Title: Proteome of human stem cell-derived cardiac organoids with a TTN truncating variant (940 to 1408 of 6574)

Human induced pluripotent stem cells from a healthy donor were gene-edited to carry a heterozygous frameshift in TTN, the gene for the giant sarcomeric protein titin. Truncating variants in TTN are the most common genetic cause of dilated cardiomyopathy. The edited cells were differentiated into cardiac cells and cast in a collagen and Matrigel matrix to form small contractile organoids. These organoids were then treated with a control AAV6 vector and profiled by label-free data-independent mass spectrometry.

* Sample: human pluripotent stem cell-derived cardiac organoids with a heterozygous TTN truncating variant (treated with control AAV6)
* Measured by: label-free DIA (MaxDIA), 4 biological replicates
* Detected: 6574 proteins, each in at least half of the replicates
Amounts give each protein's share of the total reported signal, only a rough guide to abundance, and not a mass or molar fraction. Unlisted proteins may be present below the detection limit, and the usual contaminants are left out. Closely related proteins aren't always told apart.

940. ARPC2  0.014%
941. PPP2CA  0.014%
942. DDB1  0.014%
943. SLMAP  0.014%
944. PDK1  0.014%
945. NUDT5  0.014%
946. LONP1  0.014%
947. PSMD2  0.014%
948. BLMH  0.014%
949. TXNDC17  0.014%
950. ARPC1A  0.014%
951. COMTD1  0.014%
952. IARS1  0.014%
953. SNX4  0.014%
954. WASF2  0.014%
955. FUBP1  0.014%
956. PPIF  0.014%
957. UBA3  0.014%
958. RAB15  0.014%
959. HMGCS1  0.014%
960. LAP3  0.014%
961. AGL  0.014%
962. OLA1  0.014%
963. COL5A2  0.014%
964. TIAL1  0.014%
965. ACLY  0.014%
966. HNRNPUL1  0.014%
967. FLNB  0.014%
968. PTBP2  0.013%
969. RANBP1  0.013%
970. S100A4  0.013%
971. EIF2B4  0.013%
972. PAFAH1B3  0.013%
973. FDXR  0.013%
974. EML2  0.013%
975. ALDH6A1  0.013%
976. AHSA1  0.013%
977. VASP  0.013%
978. NUCB1  0.013%
979. NAA16  0.013%
980. PTPRK  0.013%
981. U2AF1  0.013%
982. SNRPD2  0.013%
983. TRAPPC4  0.013%
984. SF3A3  0.013%
985. MPRIP  0.013%
986. SF3A1  0.013%
987. PGM5  0.013%
988. GPS1  0.013%
989. PLIN3  0.013%
990. CKAP5  0.013%
991. RPL36A  0.013%
992. ALDH1A1  0.013%
993. GDI1  0.013%
994. DNM2  0.013%
995. COL14A1  0.013%
996. PRDX4  0.013%
997. SARS1  0.013%
998. LTBP1  0.013%
999. EIF2S3/EIF2S3B  0.013%
1000. DNAJA1  0.013%
1001. LMO7  0.013%
1002. EIF3M  0.013%
1003. COPB2  0.013%
1004. SMS  0.013%
1005. SH3BGRL  0.013%
1006. LPP  0.013%
1007. MYH11  0.013%
1008. ARL8B  0.013%
1009. ABAT  0.013%
1010. SVIL  0.013%
1011. NUDT21  0.013%
1012. NDUFB3  0.013%
1013. PSMD7  0.013%
1014. SNTA1  0.013%
1015. TMED2  0.013%
1016. MRPL10  0.013%
1017. GLRX3  0.013%
1018. DAZAP1  0.013%
1019. PRKCSH  0.013%
1020. EHD4  0.013%
1021. TMED9  0.013%
1022. MYH14  0.013%
1023. RHOA  0.013%
1024. CAND1  0.013%
1025. SNRPC  0.013%
1026. NUP205  0.013%
1027. CACYBP  0.013%
1028. NPPA  0.013%
1029. MED15  0.013%
1030. CTNND1  0.012%
1031. LYPLA1  0.012%
1032. PSMD8  0.012%
1033. PI4K2A  0.012%
1034. SLC25A24  0.012%
1035. PSPC1  0.012%
1036. COL6A1  0.012%
1037. GNS  0.012%
1038. PPA1  0.012%
1039. SSR4  0.012%
1040. MTX2  0.012%
1041. ERH  0.012%
1042. SNX12  0.012%
1043. TGFBI  0.012%
1044. CROCC  0.012%
1045. RARS1  0.012%
1046. GLOD4  0.012%
1047. SAR1A  0.012%
1048. PPP2R2A  0.012%
1049. GBE1  0.012%
1050. TXLNB  0.012%
1051. GSR  0.012%
1052. PSME1  0.012%
1053. POLR2A  0.012%
1054. ANK2  0.012%
1055. CYFIP2  0.012%
1056. SERPINB9  0.012%
1057. GPC1  0.012%
1058. RAD23B  0.012%
1059. PDLIM7  0.012%
1060. SF3B3  0.012%
1061. GRK2  0.012%
1062. PHLDB2  0.012%
1063. CSE1L  0.012%
1064. KLHL22  0.012%
1065. PDCD6IP  0.012%
1066. MYLK3  0.012%
1067. PSMD13  0.012%
1068. GNA13  0.012%
1069. NDUFC2/NDUFC2-KCTD14  0.012%
1070. RAB10  0.012%
1071. KIF5B  0.012%
1072. ANXA11  0.012%
1073. FBLN1  0.012%
1074. PRKAR2B  0.012%
1075. RBM14  0.012%
1076. FKBP4  0.012%
1077. AARS1  0.012%
1078. TNPO1  0.012%
1079. SND1  0.012%
1080. GM2A  0.012%
1081. MFN2  0.012%
1082. ELOC  0.012%
1083. EIF3L  0.012%
1084. TFAM  0.012%
1085. ELOB  0.012%
1086. PSMD6  0.012%
1087. COX17  0.012%
1088. PYGL  0.012%
1089. AIMP2  0.011%
1090. WARS1  0.011%
1091. MXRA7  0.011%
1092. EIF3C/EIF3CL  0.011%
1093. MTCH2  0.011%
1094. SGTA  0.011%
1095. EIF3K  0.011%
1096. RALY  0.011%
1097. MLEC  0.011%
1098. FTO  0.011%
1099. TST  0.011%
1100. NDUFA2  0.011%
1101. TIMM10  0.011%
1102. NEK7  0.011%
1103. HSD17B4  0.011%
1104. RBPMS  0.011%
1105. SPHKAP  0.011%
1106. CPNE3  0.011%
1107. ACADVL  0.011%
1108. BASP1  0.011%
1109. LAMP2  0.011%
1110. S100A9  0.011%
1111. COPA  0.011%
1112. EPB41L3  0.011%
1113. FARSB  0.011%
1114. EHD1  0.011%
1115. MINDY3  0.011%
1116. RPA2  0.011%
1117. EIF4H  0.011%
1118. DYNC1LI1  0.011%
1119. SLC25A10  0.011%
1120. MAT2A  0.011%
1121. GCC2  0.011%
1122. POLDIP2  0.011%
1123. NCAPG  0.011%
1124. CYB5B  0.011%
1125. KPNA6  0.011%
1126. NAA10  0.011%
1127. NDUFA11  0.011%
1128. TARS1  0.011%
1129. MANF  0.011%
1130. ACOT1  0.011%
1131. ZYX  0.011%
1132. AASS  0.011%
1133. RCC1  0.011%
1134. BCAM  0.011%
1135. UGDH  0.011%
1136. AP2A1  0.011%
1137. SRBD1  0.011%
1138. LOX  0.011%
1139. CPSF2  0.011%
1140. MTA2  0.011%
1141. GNPDA1  0.011%
1142. TBCA  0.011%
1143. COPS6  0.011%
1144. QDPR  0.011%
1145. QPRT  0.011%
1146. TOMM6  0.011%
1147. CLTB  0.011%
1148. CNDP2  0.011%
1149. SRI  0.011%
1150. CTSA  0.011%
1151. AIMP1  0.011%
1152. ARCN1  0.011%
1153. DDX46  0.011%
1154. SRSF10  0.011%
1155. QARS1  0.011%
1156. EIF3D  0.011%
1157. NUCKS1  0.01%
1158. SCN5A  0.01%
1159. EVPL  0.01%
1160. TFG  0.01%
1161. CAPNS1  0.01%
1162. TOMM70  0.01%
1163. PGAM2  0.01%
1164. FKBP2  0.01%
1165. SCAF4  0.01%
1166. COPS2  0.01%
1167. SNRPF  0.01%
1168. PPL  0.01%
1169. PREP  0.01%
1170. TXNL1  0.01%
1171. IGFBP5  0.01%
1172. DCTN2  0.01%
1173. DIABLO  0.01%
1174. HIBADH  0.01%
1175. RABL6  0.01%
1176. ARL3  0.01%
1177. ANXA4  0.01%
1178. SEC23A  0.01%
1179. PTMA  0.01%
1180. SNRPB2  0.01%
1181. PMPCA  0.01%
1182. CTSZ  0.01%
1183. VPS29  0.01%
1184. MVP  0.01%
1185. BCL2L2/PABPN1  0.01%
1186. CYB5R1  0.01%
1187. PIN1  0.01%
1188. MICOS10  0.01%
1189. PCBD1  0.01%
1190. HOMER1  0.01%
1191. USP15  0.01%
1192. PSAP  0.01%
1193. ANKRD49  0.01%
1194. SEPHS1  0.01%
1195. CNN1  0.01%
1196. RBPMS2  0.01%
1197. UBE2D3/UBE2D2  0.01%
1198. LARS1  0.01%
1199. G3BP1  0.0099%
1200. CPSF6  0.0099%
1201. RCN1  0.0099%
1202. CAV1  0.0099%
1203. MYH4  0.0099%
1204. NIT2  0.0098%
1205. PLS3  0.0098%
1206. RPS15  0.0098%
1207. TMED7/TICAM2  0.0098%
1208. COPB1  0.0098%
1209. CUTA  0.0098%
1210. MAPK1  0.0098%
1211. ACOT9  0.0098%
1212. PGLS  0.0098%
1213. TANC1  0.0097%
1214. MCCC1  0.0097%
1215. PSMB7  0.0097%
1216. SRPX2  0.0097%
1217. EPHA2  0.0097%
1218. RAB1B  0.0097%
1219. RAB21  0.0097%
1220. FAHD2A/FAHD2B  0.0097%
1221. MCCC2  0.0097%
1222. PDHX  0.0097%
1223. XPNPEP1  0.0096%
1224. SPARC  0.0096%
1225. FAM162A  0.0096%
1226. ABR  0.0096%
1227. SPEG  0.0096%
1228. CDV3  0.0096%
1229. CYB5A  0.0096%
1230. LSM4  0.0096%
1231. VPS26B  0.0096%
1232. CPT2  0.0096%
1233. FCHSD1  0.0096%
1234. SF3B6  0.0096%
1235. NDUFA12  0.0096%
1236. RPA1  0.0095%
1237. FKBP10  0.0095%
1238. PDCD5  0.0095%
1239. KARS1  0.0095%
1240. TMEM14C  0.0095%
1241. VAPB  0.0095%
1242. CMPK1  0.0095%
1243. BAX  0.0095%
1244. BAG3  0.0094%
1245. SNRNP200  0.0094%
1246. MPST  0.0094%
1247. STAT1  0.0094%
1248. HCN4  0.0094%
1249. SEC31A  0.0093%
1250. FIS1  0.0093%
1251. MRPS25  0.0093%
1252. MACROD1  0.0093%
1253. CCDC141  0.0093%
1254. DDX6  0.0093%
1255. TASOR2  0.0092%
1256. CAPRIN1  0.0092%
1257. EIF5B  0.0092%
1258. FLT1  0.0092%
1259. HSD17B12  0.0092%
1260. HEXA  0.0092%
1261. SRM  0.0092%
1262. G3BP2  0.0092%
1263. ADGRL2  0.0092%
1264. MARS1  0.0092%
1265. UBAP2L  0.0092%
1266. PGRMC1  0.0092%
1267. TRIM5  0.0092%
1268. COLQ  0.0091%
1269. OPA1  0.0091%
1270. NCLN  0.0091%
1271. EDIL3  0.0091%
1272. NDUFAF4  0.0091%
1273. PYGM  0.0091%
1274. DSG2  0.0091%
1275. RBP1  0.0091%
1276. SLC25A13  0.0091%
1277. SH3GLB1  0.009%
1278. EMILIN1  0.009%
1279. ALDH1B1  0.009%
1280. EIF3E  0.009%
1281. RSU1  0.009%
1282. RPL23A  0.009%
1283. PPM1G  0.009%
1284. YARS1  0.009%
1285. COPS4  0.009%
1286. HAUS1  0.009%
1287. PRMT5  0.009%
1288. DGLUCY  0.009%
1289. FUBP3  0.0089%
1290. HDHD5  0.0089%
1291. SMARCC2  0.0089%
1292. FBXL18  0.0089%
1293. TCAF1  0.0089%
1294. FREM2  0.0089%
1295. PCYOX1  0.0089%
1296. ITM2C  0.0089%
1297. ACTL6A  0.0088%
1298. VTA1  0.0088%
1299. FKBP9  0.0088%
1300. ISYNA1  0.0088%
1301. BZW1  0.0088%
1302. NDC1  0.0088%
1303. ETFDH  0.0088%
1304. ERP44  0.0088%
1305. NDUFA7  0.0088%
1306. TXNDC12  0.0088%
1307. PXDN  0.0088%
1308. RBM39  0.0088%
1309. TOMM5  0.0088%
1310. PPIL3  0.0088%
1311. PAFAH1B2  0.0088%
1312. PUF60  0.0087%
1313. APOL2  0.0087%
1314. NKX2-5  0.0087%
1315. LAMTOR4  0.0087%
1316. BZW2  0.0087%
1317. TOP2B  0.0087%
1318. UBE2V1  0.0087%
1319. TKT  0.0087%
1320. GSPT1  0.0087%
1321. ATP1B3  0.0087%
1322. ALDH18A1  0.0087%
1323. BTF3  0.0087%
1324. SCARB2  0.0087%
1325. ANXA7  0.0086%
1326. ANK3  0.0086%
1327. CALD1  0.0086%
1328. AP2B1  0.0086%
1329. PSMD10  0.0086%
1330. PHAF1  0.0086%
1331. NUDCD1  0.0086%
1332. STK39  0.0086%
1333. GCN1  0.0085%
1334. PPP5C  0.0085%
1335. VPS35  0.0085%
1336. DNAJB11  0.0085%
1337. UACA  0.0085%
1338. GJA1  0.0085%
1339. CORO1C  0.0085%
1340. MCM7  0.0084%
1341. COPG1  0.0084%
1342. METAP1  0.0084%
1343. VAT1  0.0084%
1344. DYNLRB1  0.0084%
1345. NDUFAF2  0.0084%
1346. NOP56  0.0084%
1347. LAMA4  0.0084%
1348. BCAT2  0.0084%
1349. ATP2B4  0.0084%
1350. SEC23B  0.0084%
1351. CSTF3  0.0084%
1352. ILK  0.0083%
1353. SCRN1  0.0083%
1354. EFTUD2  0.0083%
1355. RAB34  0.0083%
1356. IPO5  0.0083%
1357. LRRC47  0.0083%
1358. ERLIN2  0.0083%
1359. DYNLL2  0.0083%
1360. HDAC1  0.0083%
1361. SH3BGRL3  0.0083%
1362. LSM8  0.0083%
1363. UBR4  0.0083%
1364. SPCS2  0.0083%
1365. NDUFB8  0.0083%
1366. WASHC5  0.0083%
1367. COPZ1  0.0082%
1368. ALG5  0.0082%
1369. SERBP1  0.0082%
1370. TM9SF2  0.0082%
1371. FARSA  0.0082%
1372. PACSIN2  0.0082%
1373. PPP3CA  0.0082%
1374. RABGGTB  0.0082%
1375. NAGK  0.0082%
1376. ERLIN1  0.0082%
1377. RPL35  0.0082%
1378. SNRPA1  0.0082%
1379. GET3  0.0082%
1380. SLC3A2  0.0082%
1381. FLOT1  0.0081%
1382. CTNNA1  0.0081%
1383. NRBP1  0.0081%
1384. DNPH1  0.0081%
1385. CAST  0.0081%
1386. LASP1  0.0081%
1387. PDXK  0.0081%
1388. PKN2  0.0081%
1389. LSM1  0.0081%
1390. NME3  0.0081%
1391. PFDN6  0.0081%
1392. SUCLG2  0.0081%
1393. SRRT  0.008%
1394. UBE2M  0.008%
1395. MCAM  0.008%
1396. DNAJA2  0.008%
1397. ITGAV  0.008%
1398. ECPAS  0.008%
1399. FAM98B  0.008%
1400. NAA15  0.008%
1401. CDK1  0.008%
1402. FLOT2  0.008%
1403. EI24  0.008%
1404. LMAN1  0.008%
1405. NRAP  0.008%
1406. SLIRP  0.0079%
1407. PRP4K  0.0079%
1408. LSM2  0.0079%